PEG10 – Retrotransposon-derived protein PEG10 isoform 1 in Bos taurus [F1MTJ4]

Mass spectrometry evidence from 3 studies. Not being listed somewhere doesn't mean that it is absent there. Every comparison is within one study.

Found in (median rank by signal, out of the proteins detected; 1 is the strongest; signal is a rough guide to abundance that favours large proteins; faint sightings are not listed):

* MDBK cells  no. 690 of 3100 (1 study)
* MDBK cells (Bos taurus with Caprine alphaherpesvirus 1)  no. 890 of 3100 (1 study)
* anterior pituitary  no. 1800 of 3800 (1 study)
* testis  no. 2200 of 4400 (1 study)